Protein content of Trypanosoma cruzi Sylvio X10 cell culture-derived trypomastigotes (1 to 416 of 3331)

Cell culture-derived trypomastigotes are the motile, non-dividing forms released from infected mammalian cells. They correspond to the bloodstream trypomastigotes that spread infection in the host. They were collected from the supernatant of rat H9-C2 cardiomyoblast cultures 5 to 6 days after infection with the TcI strain Sylvio X10.

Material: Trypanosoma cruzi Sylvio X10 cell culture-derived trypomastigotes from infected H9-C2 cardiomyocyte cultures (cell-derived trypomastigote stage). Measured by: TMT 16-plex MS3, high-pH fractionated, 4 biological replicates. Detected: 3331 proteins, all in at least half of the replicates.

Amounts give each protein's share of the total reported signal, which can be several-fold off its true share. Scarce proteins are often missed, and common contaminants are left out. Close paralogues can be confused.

| gene | description | amount (ppm) |
| --- | --- | --- |
| Q26973 | Tubulin alpha chain | 10000 |
| C3747_133g40 | Tubulin beta chain | 9900 |
| EF-1alpha | Elongation factor 1-alpha | 9800 |
| C4B63_137g41 | Putative heat shock protein 70 (Hsp70) | 8800 |
| TCDM_08367 | Glucose-regulated protein 78 | 8500 |
| C4B63_104g78 | Calreticulin | 7900 |
| C4B63_18g232 | Glyceraldehyde-3-phosphate dehydrogenase | 7700 |
| MOQ_003716 | Chaperonin HSP60, mitochondrial, putative | 7700 |
| TCDM_04067 | phosphopyruvate hydratase | 7600 |
| C4B63_10g287 | Paraflagellar rod protein 2 | 6500 |
| TCDM_04102 | AAA+ ATPase domain-containing protein | 6300 |
| P06660 | Heat shock-like 85 kDa protein | 6300 |
| ECC02_011813 | Tr-type G domain-containing protein | 6000 |
| Tc00.1047053508441.20 | phosphoenolpyruvate carboxykinase (ATP) | 5500 |
| C4B63_55g34 | Paraflagellar rod protein 2 | 5300 |
| ppdk2 | Pyruvate, phosphate dikinase | 5300 |
| C4B63_22g312 | Phosphoglycerate kinase | 4900 |
| C4B63_20g6 | Putative D-isomer specific 2-hydroxyacid dehydrogenase-protein | 4700 |
| C4B63_26g278 | Arginine kinase | 4600 |
| TCDM_06634 | Dynein heavy chain | 4000 |
| Tc00.1047053510433.20 | Surface protein TolT, putative | 3600 |
| C3747_228g14 | Putative heat shock protein 110 | 3500 |
| C4B63_70g95 | Putative 14-3-3 protein 2 | 3500 |
| C4B63_13g157 | Putative elongation factor 2 | 3400 |
| TCDM_04644 | Phosphotransferase | 3400 |
| C4B63_303g6 | Histone H2B | 3300 |
| C4B63_28g106 | Malic enzyme | 3200 |
| TCDM_03193 | Clathrin heavy chain | 3100 |
| C4B63_14g126 | Putative trans-sialidase, Group I | 3100 |
| C4B63_26g257 | thioredoxin-dependent peroxiredoxin | 3000 |
| C4B63_8g508 | protein disulfide-isomerase | 2900 |
| C4B63_63g12 | Protein disulfide-isomerase | 2900 |
| TCDM_04713 | asparagine--tRNA ligase | 2900 |
| C3747_28g90 | Putative heat shock 70 kDa protein, mitochondrial | 2800 |
| C4B63_15g18 | Putative NADH-dependent fumarate reductase | 2600 |
| C4B63_91g37 | ATP synthase subunit alpha, mitochondrial | 2600 |
| C4B63_1g39 | Putative paraflagellar rod component | 2500 |
| C4B63_57g131 | Glutamate dehydrogenase | 2500 |
| C4B63_35g78 | Flagellar calcium-binding 24 kDa protein | 2500 |
| TCDM_08090 | ATP synthase subunit beta | 2400 |
| C4B63_54g69 | Aspartate aminotransferase | 2400 |
| O61084 | malate dehydrogenase | 2400 |
| MOQ_004370 | Polyadenylate-binding protein | 2400 |
| C4B63_93g6 | Putative trans-sialidase, Group II | 2400 |
| C4B63_10g439 | Putative heat shock protein 90 | 2400 |
| C4B63_13g270 | Fructose-bisphosphate aldolase | 2300 |
| C4B63_4g324 | Aconitate hydratase | 2300 |
| TCDM_05540 | Cytoskeleton-associated protein CAP5.5 | 2300 |
| mpx | thioredoxin-dependent peroxiredoxin | 2200 |
| TCDM_08240 | Ribonucleoside-diphosphate reductase small chain | 2200 |
| C4B63_28g114 | Triosephosphate isomerase | 2200 |
| P34827 | 25 kDa elongation factor 1-beta | 2100 |
| C4B63_138g29 | Ubiquitin-ribosomal protein eL40 fusion protein | 2100 |
| Tc00.1047053504199.20 | P25-alpha | 2100 |
| C4B63_47g34 | Malate dehydrogenase | 2100 |
| Tc00.1047053511899.40 | 2-amino-3-ketobutyrate coenzyme A ligase, putative | 2100 |
| C4B63_32g46 | Calpain-like cysteine peptidase | 2100 |
| C4B63_192g3 | Putative AAA ATPase | 2100 |
| TCDM_03483 | Flagellum targeting protein kharon1 | 2100 |
| C4B63_69g34 | Putative trans-sialidase, Group I | 2000 |
| C4B63_2g690 | T-complex protein 1 subunit eta | 2000 |
| C4B63_3g1132 | Putative trans-sialidase, Group I | 2000 |
| Tc00.1047053508461.480 | 60S ribosomal protein L23, putative | 1900 |
| TCDM_06709 | C2 domain-containing protein | 1900 |
| TCDM_00247 | Dynamin | 1900 |
| TCDM_01572 | Heat shock protein | 1900 |
| C4B63_81g63 | Glyceraldehyde-3-phosphate dehydrogenase | 1900 |
| C4B63_17g90 | T-complex protein 1 subunit epsilon | 1900 |
| Tc00.1047053504157.130 | Surface protein TolT, putative | 1900 |
| Tc00.1047053506925.300 | Peptidyl-prolyl cis-trans isomerase | 1900 |
| TCDM_06519 | UDP-glucose:glycoprotein glucosyltransferase | 1900 |
| Tc00.1047053510761.14 | 60S ribosomal protein L26, putative | 1900 |
| C4B63_51g844c | DNA/RNA-binding protein Alba-like domain-containing protein | 1900 |
| C4B63_63g46 | phosphoglycerate mutase (2,3-diphosphoglycerate-independent) | 1900 |
| C3747_63g37 | Putative ribosomal protein L3 | 1900 |
| Tc00.1047053509129.10 | Mitochondrial outer membrane protein porin | 1800 |
| TCDM_06728 | J domain-containing protein | 1800 |
| TCDM_08690 | Adenylosuccinate synthetase | 1800 |
| C4B63_18g838c | Putative 60S acidic ribosomal protein P2 beta (H6.4) | 1800 |
| C4B63_10g119 | Putative 60S ribosomal protein L4 | 1800 |
| Tc00.1047053506959.30 | Probable eukaryotic initiation factor 4A | 1800 |
| C4B63_2g702 | Putative Gim5A protein | 1800 |
| C4B63_4g98 | Uncharacterized protein | 1800 |
| C4B63_170g15 | Aminopeptidase | 1800 |
| Tc00.1047053506925.120 | Eukaryotic translation initiation factor 5A | 1800 |
| Tc00.1047053511903.190 | STOP axonemal protein | 1800 |
| KMP-11 | Kinetoplastid membrane protein 11 | 1700 |
| C4B63_52g312c | Putative calpain-like cysteine peptidase | 1700 |
| C4B63_18g2 | Putative L-threonine 3-dehydrogenase | 1700 |
| C3747_48g9 | 60S ribosomal protein L44 | 1700 |
| TCDM_02683 | T-complex protein 1 subunit alpha | 1600 |
| C4B63_4g320 | Uncharacterized protein | 1600 |
| TCDM_07494 | Stress-induced protein sti1 | 1600 |
| C4B63_2g294 | peptidylprolyl isomerase | 1600 |
| TCDM_14344 | Translationally controlled tumor protein (TCTP) | 1600 |
| TCDM_00418 | Nuclear segregation protein | 1600 |
| TCDM_09015 | T-complex protein 1 subunit delta | 1600 |
| C4B63_11g8 | Succinate--CoA ligase | 1600 |
| C4B63_2g517 | 60S acidic ribosomal protein P0 | 1500 |
| TPNI | Tryparedoxin | 1500 |
| TCDM_07745 | Regulatory subunit of protein kinase a-like protein | 1500 |
| Tc00.1047053511001.120 | 60S ribosomal protein L18a | 1500 |
| C4B63_13g14 | Putative trans-sialidase, Group V | 1500 |
| MOQ_008090 | Epsilon tubulin, putative | 1500 |
| TCDM_06036 | Glycerate kinase | 1500 |
| C4B63_76g22 | Putative cytoskeleton associated protein | 1500 |
| TCDM_14278 | 40S ribosomal protein S16 | 1500 |
| SAHH | Adenosylhomocysteinase | 1500 |
| C4B63_3g1104 | threonine--tRNA ligase | 1500 |
| C4B63_51g842c | DNA/RNA-binding protein Alba-like domain-containing protein | 1500 |
| TCDM_07381 | Coatomer subunit beta' | 1500 |
| C4B63_4g258 | proline--tRNA ligase | 1500 |
| C3747_48g83 | leucine--tRNA ligase | 1500 |
| C3747_104g112 | Putative 60S ribosomal protein L9 | 1500 |
| C4B63_248g14 | Glucose-6-phosphate isomerase | 1500 |
| C4B63_39g344 | Putative 14-3-3 protein 1 | 1500 |
| GMPR | GMP reductase | 1500 |
| C4B63_109g65 | Putative trans-sialidase, Group IV | 1400 |
| C4B63_46g113 | Putative trans-sialidase, Group V | 1400 |
| C4B63_10g404 | Guanine deaminase | 1400 |
| C4B63_70g63 | serine--tRNA ligase | 1400 |
| TCDM_00969 | Vesicle-fusing ATPase | 1400 |
| pfk | ATP-dependent 6-phosphofructokinase | 1400 |
| C3747_259g100 | Histone H2A | 1400 |
| C3747_133g46 | Paralyzed flagella protein 16 | 1400 |
| TCDM_01035 | ARM-like helical domain-containing protein | 1400 |
| C4B63_57g120 | Flagellar Member 1 | 1400 |
| TCDM_07459 | Cilia- and flagella-associated protein 52 | 1400 |
| C3747_124g69 | Putative 60S ribosomal protein L11 | 1400 |
| C4B63_101g1 | Tyrosine aminotransferase | 1400 |
| TCDM_02058 | Uncharacterized protein | 1400 |
| C4B63_57g98 | Succinate--CoA ligase | 1400 |
| C4B63_128g42 | Putative paraflagellar rod component par4 | 1400 |
| C4B63_75g59 | 40S ribosomal protein S6 | 1400 |
| C4B63_20g153 | Delta-1-pyrroline-5-carboxylate synthase | 1400 |
| RibpS4 | 40S ribosomal protein S4 | 1400 |
| C4B63_37g366 | Putative thimet oligopeptidase | 1400 |
| C4B63_45g134 | Putative ras-related protein RAB1A | 1400 |
| C4B63_128g44 | Major vault protein | 1400 |
| TCDM_11424 | C2 domain-containing protein | 1400 |
| A0A2R4KLT3 | Prolyl endopeptidase | 1400 |
| TCDM_13966 | Ribosomal protein S19 | 1300 |
| C4B63_63g16 | CCT-theta | 1300 |
| CALA2 | Calmodulin | 1300 |
| C4B63_26g201 | Phosphodiesterase | 1300 |
| C4B63_97g36 | Plasma membrane ATPase | 1300 |
| C3747_366g24 | Putative 40S ribosomal protein S11 | 1300 |
| C4B63_17g221 | Aurora kinase | 1300 |
| TCDM_03509 | isoleucine--tRNA ligase | 1300 |
| C3747_192g29 | Putative ADP-ribosylation factor | 1300 |
| C4B63_30g131 | Cystathionine beta-synthase | 1300 |
| C4B63_4g64 | ADP/ATP translocase | 1300 |
| C3747_139g48 | Putative 40S ribosomal protein S9 | 1300 |
| C4B63_54g29 | Small ribosomal subunit protein eS1 | 1300 |
| TCDM_03589 | D-isomer specific 2-hydroxyacid dehydrogenase-protein | 1300 |
| C3747_35g154 | Nuclear migration protein nudC | 1300 |
| C4B63_41g229 | Flagellum attachment zone protein 2 | 1300 |
| Tc00.1047053509793.50 | Kinetoplast DNA-associated protein | 1300 |
| C4B63_232g21 | Putative trans-sialidase, Group I | 1300 |
| C4B63_34g309 | Putative proteasome regulatory non-ATPase subunit 6 | 1200 |
| C4B63_14g68 | Paraflagellar rod component | 1200 |
| TCDM_01578 | Succinyl-CoA:3-ketoacid-coenzyme A transferase | 1200 |
| C4B63_22g135 | Putative trans-sialidase, Group V | 1200 |
| C4B63_19g185 | Isocitrate dehydrogenase | 1200 |
| TCDM_01672 | Polyadenylate-binding protein | 1200 |
| TCDM_00483 | Probable eukaryotic initiation factor 4A | 1200 |
| C3747_9g357 | RNA helicase | 1200 |
| C4B63_14g241 | Trypanothione reductase | 1200 |
| C4B63_8g282 | Putative trans-sialidase, Group V | 1200 |
| TCDM_03362 | Importin 1 | 1200 |
| Tc00.1047053505931.40 | Histone H3, putative | 1200 |
| C3747_4g59 | Putative heat shock protein 70 (Hsp70) | 1200 |
| C4B63_293g4 | Putative I/6 autoantigen | 1200 |
| C4B63_19g11 | Uncharacterized protein | 1200 |
| TCDM_04526 | arginine--tRNA ligase | 1200 |
| C4B63_306g12 | Glucose-6-phosphate 1-dehydrogenase | 1200 |
| C3747_117g71 | RNA helicase | 1200 |
| C4B63_39g359 | Uncharacterized protein | 1200 |
| Tc00.1047053504431.64 | High mobility group protein, putative | 1200 |
| C4B63_289g10 | Putative retrotransposon hot spot (RHS) protein | 1200 |
| C4B63_7g313 | Putative amidinotransferase | 1200 |
| C4B63_22g173 | Coatomer subunit beta | 1200 |
| A0A1B1R0Z5 | Carboxypeptidase | 1200 |
| C4B63_8g188 | Ras-related protein Rab | 1200 |
| TCDM_02689 | Dihydrolipoyl dehydrogenase | 1100 |
| C3747_55g118 | Uncharacterized protein | 1100 |
| act | Actin | 1100 |
| C4B63_7g316 | RuvB-like helicase | 1100 |
| ECC02_001753 | 60S ribosomal protein L13 | 1100 |
| C3747_11g364 | Putative aspartate aminotransferase | 1100 |
| C4B63_46g11 | T-complex protein 1 subunit zeta | 1100 |
| TCDM_01307 | Asparagine synthetase a | 1100 |
| TCDM_00158 | 6-phosphogluconate dehydrogenase, decarboxylating | 1100 |
| TCDM_08056 | Transaldolase | 1100 |
| TCDM_04302 | Carnitine/choline acetyltransferase | 1100 |
| C4B63_8g2656c | Putative 10 kDa heat shock protein | 1100 |
| TCDM_03132 | MIF4G domain-containing protein | 1100 |
| C4B63_135g24 | Putative trans-sialidase, Group V | 1100 |
| Tc00.1047053511585.190 | Probable eukaryotic initiation factor 4A | 1100 |
| TCDM_07343 | Flagellar attachment zone protein 1 | 1100 |
| C4B63_23g275 | Putative ATP-dependent DEAD/H RNA helicase | 1100 |
| C4B63_112g84c | Histone H2B | 1100 |
| Tc00.1047053510901.150 | Proteasome regulatory non-ATPase subunit 2, putative | 1100 |
| TCDM_07659 | Isocitrate dehydrogenase | 1100 |
| C3747_10g6 | Putative receptor for activated C kinase 1 | 1100 |
| MOQ_007971 | 60S ribosomal protein L2, putative | 1100 |
| C4B63_207g16 | Putative 40S ribosomal protein S2 | 1100 |
| MIP | peptidylprolyl isomerase | 1100 |
| TCDM_02480 | Dynein heavy chain | 1000 |
| C4B63_58g229 | Putative trans-sialidase, Group II | 1000 |
| C4B63_79g36 | CCR4-NOT transcription complex subunit 1 | 1000 |
| ECC02_005312 | 60S ribosomal protein L10 | 1000 |
| Tc00.1047053506679.100 | 40S ribosomal protein S18, putative | 1000 |
| TCDM_00251 | Aminopeptidase | 1000 |
| C3747_1g70 | ADP-ribosylation factor | 1000 |
| TCDM_05201 | Dynein heavy chain | 1000 |
| TCDM_03103 | Glutamate dehydrogenase | 1000 |
| C4B63_24g197 | Flagellar Member 3 | 1000 |
| C4B63_16g108 | T-complex protein 1 subunit gamma | 1000 |
| TCDM_00325 | Phosphatidylinositol-4-phosphate 5-kinase | 1000 |
| C4B63_102g74 | Putative intraflagellar transport protein 172 | 1000 |
| Tc00.1047053511277.160 | Ribosomal protein | 990 |
| C4B63_5g393 | Putative trans-sialidase, Group V | 990 |
| Tc00.1047053509455.80 | GTP-binding nuclear protein | 990 |
| C4B63_2g235 | Co-chaperone protein P23 | 990 |
| C3747_18g224 | Activator of Hsp90 ATPase AHSA1-like N-terminal domain-containing protein | 980 |
| TCDM_06407 | Acyl-CoA dehydrogenase | 980 |
| TCDM_08637 | Alanine--tRNA ligase | 970 |
| TCDM_05339 | Uncharacterized protein | 970 |
| C3747_99g670c | Putative 60S ribosomal protein L36 | 970 |
| C3747_49g168 | non-specific serine/threonine protein kinase | 970 |
| TCDM_06272 | 2-hydroxy-3-oxopropionate reductase | 970 |
| TCDM_09783 | Uncharacterized protein | 970 |
| C4B63_32g234 | 40S ribosomal protein S8 | 970 |
| C4B63_43g126 | ATP synthase subunit gamma, mitochondrial | 960 |
| C4B63_14g155 | Paraflagellar rod component | 960 |
| C3747_13g841c | Putative 40S ribosomal protein S15A | 950 |
| C4B63_69g26 | mannosyl-glycoprotein endo-beta-N-acetylglucosaminidase | 950 |
| C4B63_4g99 | Uncharacterized protein | 950 |
| C3747_16g195 | Putative elongation factor 1-gamma (EF-1-gamma) | 940 |
| TCDM_09350 | ATP-dependent Clp protease subunit | 930 |
| C4B63_63g145 | Putative retrotransposon hot spot (RHS) protein | 930 |
| C4B63_175g20 | Putative dynein heavy chain | 920 |
| TCDM_00417 | Pyruvate kinase | 920 |
| C3747_78g7 | Putative metacaspase | 910 |
| Tc00.1047053510285.80 | Basal body component | 900 |
| TCDM_00505 | Aminopeptidase | 890 |
| Tc00.1047053503719.20 | Small ribosomal subunit protein uS2 | 890 |
| C4B63_4g184 | Citrate synthase | 890 |
| C4B63_133g46 | Malate dehydrogenase | 890 |
| TCDM_02435 | Coatomer subunit alpha | 880 |
| TCDM_04319 | Uncharacterized protein | 880 |
| C4B63_32g236 | Transketolase | 870 |
| C4B63_157g32 | Inosine-5'-monophosphate dehydrogenase | 870 |
| TCDM_02118 | RNA-binding protein | 870 |
| Tc00.1047053511291.90 | 40S ribosomal protein S13, putative | 870 |
| TCDM_01279 | Dynein heavy chain | 870 |
| C4B63_2g289 | Heat shock protein 70 (Hsp70) | 860 |
| C4B63_2g786 | Putative ubiquitin-activating enzyme E1 | 860 |
| TCDM_08229 | Eukaryotic translation initiation factor 3 subunit a | 860 |
| C4B63_3g1101 | Putative mitochondrial processing peptidase, beta subunit | 860 |
| TCDM_06126 | Calcium-transporting ATPase | 850 |
| C4B63_137g10 | Coatomer subunit gamma | 850 |
| Q7YWE5 | Purine nucleoside phosphorylase | 850 |
| C3747_88g53 | Putative heat shock protein DNAJ | 850 |
| C3747_47g39 | Putative ADP-ribosylation factor-like protein 3 | 850 |
| C4B63_65g17 | Putative retrotransposon hot spot protein (RHS,) | 850 |
| C4B63_44g169 | GOLD domain-containing protein | 840 |
| TCDM_08968 | Ubiquitin-like 1-activating enzyme E1A | 840 |
| C4B63_13g242 | Putative 40S ribosomal protein S10 | 840 |
| C4B63_111g39 | non-specific serine/threonine protein kinase | 840 |
| C4B63_25g294 | Thioredoxin domain-containing protein | 830 |
| C3747_9g251 | Putative calpain cysteine peptidase | 830 |
| Tc00.1047053509671.80 | 60S ribosomal protein L5, putative | 830 |
| C3747_23g325 | Eukaryotic translation initiation factor 3 subunit b | 830 |
| TCDM_02960 | 26S proteasome regulatory non-ATPase subunit | 830 |
| C3747_9g407 | Putative eukaryotic peptide chain release factor subunit 1 | 830 |
| C4B63_2g223 | Uncharacterized protein | 830 |
| TCDM_02411 | UTP--glucose-1-phosphate uridylyltransferase | 830 |
| C4B63_2g211 | Flagellum attachment zone protein 4 | 820 |
| TCDM_02101 | glutamate--tRNA ligase | 820 |
| TCDM_06527 | Rab GDP dissociation inhibitor | 820 |
| TCDM_02643 | AMP-activated protein kinase glycogen-binding domain-containing protein | 820 |
| TCDM_01553 | Carboxypeptidase | 810 |
| C4B63_72g79 | Putative inositol 5-phosphatase 1 | 810 |
| C4B63_2g433 | OSM3-like kinesin | 810 |
| C4B63_55g56 | Uncharacterized protein | 810 |
| TCDM_04540 | CCT-beta | 800 |
| C4B63_122g4 | Metal-dependent protein hydrolase | 800 |
| ECC02_000227 | P22 protein | 800 |
| TCDM_05994 | Eukaryotic translation initiation factor 3 subunit 8 | 800 |
| C4B63_20g213 | 3-hydroxyisobutyryl-CoA hydrolase | 800 |
| Tcrab11 | Putative GTP-binding protein RAB11 | 790 |
| C4B63_13g34 | Peptidyl-prolyl cis-trans isomerase | 790 |
| Tc00.1047053503395.50 | 40S ribosomal protein S12 | 780 |
| TCDM_09531 | Hydroxymethylglutaryl-coenzyme A synthase N-terminal domain-containing protein | 780 |
| C3747_229g36 | Putative glutamamyl carboxypeptidase | 780 |
| TCDM_02373 | Elongation factor Tu | 770 |
| C4B63_16g330 | Kinesin-like protein | 770 |
| TCDM_06825 | Uncharacterized protein | 770 |
| Rab5 | Putative Ras-related protein Rab5A | 770 |
| C4B63_72g84 | Uncharacterized protein | 770 |
| P26643 | Large ribosomal subunit protein P1 | 770 |
| TCDM_02750 | RuvB-like helicase | 770 |
| TCDM_08245 | Prolyl endopeptidase | 750 |
| C4B63_4g201 | TOG domain-containing protein | 750 |
| C3747_45g239 | Putative 3-oxo-5-alpha-steroid 4-dehydrogenase | 750 |
| Tc00.1047053506925.150 | Protein phosphatase, putative | 750 |
| C4B63_455g9 | Putative trans-sialidase, Group VII | 750 |
| C4B63_7g345 | Transmembrane 9 superfamily member | 750 |
| C4B63_6g220 | Putative glycosomal membrane protein | 750 |
| C4B63_2g185 | Prostaglandin F2alpha synthase | 740 |
| TCDM_02086 | Calmodulin | 740 |
| Tc00.1047053510769.90 | 60S ribosomal protein L32, putative | 740 |
| Tc00.1047053503999.50 | Ubiquitin-conjugating enzyme-like, putative | 740 |
| C3747_60g154 | Coiled-coil domain-containing protein 40 | 740 |
| C4B63_15g15 | dolichyl-diphosphooligosaccharide--protein glycotransferase | 740 |
| C4B63_133g41 | Putative dynein heavy chain | 730 |
| pr29A | Proteasome subunit alpha type | 730 |
| TCDM_09151 | Uncharacterized protein | 730 |
| TCDM_02122 | Kinesin | 730 |
| TCDM_04248 | Proteasome subunit alpha type | 720 |
| C4B63_40g18 | oxoglutarate dehydrogenase (succinyl-transferring) | 720 |
| C3747_104g131 | S-adenosylmethionine synthase | 720 |
| C4B63_25g312 | Proteasome subunit alpha type | 710 |
| TCDM_05062 | mannose-6-phosphate isomerase | 710 |
| Tc00.1047053510647.30 | tryptophan--tRNA ligase | 710 |
| C4B63_10g522 | FACT complex subunit | 710 |
| Tc00.1047053506817.30 | Ribosomal protein L27, putative | 700 |
| C4B63_121g1 | Putative trans-sialidase, Group V | 700 |
| TCDM_05015 | Cytochrome c oxidase subunit IV | 700 |
| C3747_63g8 | DNA/RNA-binding protein Alba-like domain-containing protein | 700 |
| C4B63_42g47 | DJ-1/PfpI domain-containing protein | 700 |
| C4B63_40g167 | Putative trans-sialidase, Group II | 700 |
| TCDM_04728 | Thioredoxin | 700 |
| Q6Y633 | Obg-like ATPase 1 | 690 |
| C4B63_30g145 | Electron transfer flavoprotein subunit alpha | 690 |
| TCDM_05026 | alanine transaminase | 690 |
| Tcc1l8.3 | Putative proteasome regulatory ATPase subunit 3 | 690 |
| C4B63_2g566 | phenylalanine--tRNA ligase | 690 |
| C4B63_22g163 | Putative calpain cysteine peptidase | 680 |
| C4B63_26g252 | Putative nucleosome assembly protein-like protein | 680 |
| C4B63_21g38 | Cilia- and flagella-associated protein 45 | 680 |
| C3747_193g64 | 40S ribosomal protein S3 | 680 |
| C4B63_101g10 | Methyltransferase | 680 |
| C4B63_97g19 | Pyruvate dehydrogenase E1 component subunit alpha | 670 |
| C4B63_23g130 | fumarate hydratase | 670 |
| C4B63_38g189 | Putative trans-sialidase, Group II | 670 |
| C4B63_149g23 | Uncharacterized protein | 670 |
| TCDM_10698 | mannose-1-phosphate guanylyltransferase | 670 |
| TCDM_08701 | propanoyl-CoA C-acyltransferase | 670 |
| TCDM_04579 | Dynein heavy chain | 660 |
| C3747_1g240 | Putative mitochondrial phosphate transporter | 660 |
| C4B63_4g422 | Kinesin-like protein | 660 |
| Tc00.1047053510339.74 | Mitochondrial carrier protein, putative | 660 |
| TCDM_07985 | Pitrilysin-like metalloprotease | 660 |
| C4B63_24g365 | Putative retrotransposon hot spot (RHS) protein | 660 |
| C4B63_3g1120 | ARMET C-terminal domain-containing protein | 660 |
| TCDM_03454 | Cilia- and flagella-associated protein 206 | 650 |
| C4B63_50g133 | Putative trans-sialidase, Group V | 650 |
| C4B63_40g25 | Putative Biotin--acetyl-CoA-carboxylase ligase | 650 |
| C4B63_31g54 | Putative vesicle-associated membrane protein | 650 |
| C4B63_6g227 | Eukaryotic translation initiation factor 3 subunit E | 650 |
| C4B63_16g183 | Leishmanolysin-like peptidase | 650 |
| C3747_14g65 | Eukaryotic translation initiation factor 2 subunit alpha | 650 |
| A0A6B7FNM3 | Phosphodiesterase | 640 |
| TCDM_09452 | Glucosidase II subunit alpha | 640 |
| C3747_172g31 | Putative 40S ribosomal protein S5 | 630 |
| C4B63_45g228 | Paraflagellar rod component | 630 |
| TCDM_08011 | acireductone dioxygenase (Fe(2+)-requiring) | 630 |
| TCDM_08009 | Isovaleryl-coA dehydrogenase | 630 |
| C4B63_26g214 | Putative nucleolar RNA binding protein | 630 |
| Tc00.1047053508503.20 | Cytochrome c oxidase subunit V, putative | 630 |
| TCDM_05225 | Aminopeptidase | 620 |
| MOQ_006966 | Proteasome regulatory ATPase subunit 2, putative | 620 |
| C4B63_22g161 | Putative calpain-like cysteine peptidase | 620 |
| TCDM_00259 | Enoyl-CoA hydratase | 620 |
| TCDM_05053 | ATP-dependent zinc metallopeptidase | 620 |
| C4B63_233g19 | Ribosomal protein L15 | 620 |
| C3747_268g7 | Putative rieske iron-sulfur protein, mitochondrial | 620 |
| C3747_31g69 | DNA polymerase | 620 |
| C4B63_24g176 | End-binding protein 1 | 610 |
| C4B63_144g28 | BSD domain-containing protein | 610 |
| C4B63_16g319 | Uncharacterized protein | 610 |
| Tc00.1047053508461.500 | Large ribosomal subunit protein uL15 | 610 |
| ECC02_007059 | TOG domain-containing protein | 610 |
| C3747_10g436 | Putative mitochondrial RNA binding protein | 610 |
| ECC02_010820 | Sialidase domain-containing protein | 610 |
| C4B63_46g53 | Uncharacterized protein | 610 |
| TCDM_11993 | Fatty acyl CoA synthetase | 610 |
| C4B63_10g402 | Succinate dehydrogenase flavoprotein subunit | 610 |
| C4B63_20g349 | Uncharacterized protein | 610 |
| C3747_271g40 | NTF2 domain-containing protein | 600 |
| TCDM_02057 | Tetratricopeptide repeat domain 39B | 600 |
| C4B63_8g301 | Putative trifunctional enzyme alpha subunit, mitochondrial-like protein | 600 |
| Tc00.1047053511909.40 | Succinate dehydrogenase [ubiquinone] flavoprotein subunit, mitochondrial | 600 |
| C4B63_57g75 | dihydrolipoyllysine-residue acetyltransferase | 600 |
| C4B63_30g264 | Leishmanolysin-like peptidase | 600 |
| TCDM_14147 | SKP1 component dimerisation domain-containing protein | 600 |
| C3747_276g17 | Putative proteasome alpha 7 subunit | 600 |
| C3747_25g16 | Alpha-1,3/1,6-mannosyltransferase ALG2 | 600 |
| C4B63_90g46 | Putative cysteine synthase | 600 |
| MOQ_008458 | Paraflagellar rod component | 600 |
| TCDM_04149 | Protein dpy-30 | 590 |
| C4B63_21g298c | Nuclear transport factor 2 | 590 |
| C4B63_5g352 | Present in the outer mitochondrial membrane proteome 10 | 590 |
| C3747_104g77 | Putative small glutamine-rich tetratricopeptide repeat protein | 590 |
| C3747_41g203 | Putative co-chaperone GrpE | 590 |
| C3747_68g74 | Superoxide dismutase | 590 |
| C3747_18g355 | Putative ABC transporter | 590 |
| C4B63_4g515 | Uncharacterized protein | 580 |
| TCDM_09288 | Microtubule-associated protein | 580 |
| TCDM_00515 | Sarcoplasmic reticulum glycoprotein | 580 |
| TCDM_01139 | Dynein heavy chain | 580 |
| TCDM_00169 | Cystathione gamma lyase | 580 |
| C4B63_145g28 | Putative NADP-dependent alcohol hydrogenase | 580 |

Tubulins, elongation factor 1-alpha and chaperones dominate, with paraflagellar rod proteins and arginine kinase close behind. Surface molecules typical of this stage, such as the TolT surface protein and group I and II trans-sialidases, are among the 50 most abundant proteins.